== Os01g0687800 (L-gulonolactone oxidase) in Oryza sativa ==

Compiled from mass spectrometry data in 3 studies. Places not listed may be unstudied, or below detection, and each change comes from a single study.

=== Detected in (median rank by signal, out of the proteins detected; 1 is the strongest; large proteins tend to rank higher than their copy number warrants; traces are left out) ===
* seed	no. 1200 of 6000 (1 study)
* leaf	no. 4800 of 7500 (3 studies, 3400 to 5000)

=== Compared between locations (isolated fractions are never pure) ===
* seed vs leaf, in Oryza sativa: 6.4x higher (n=3)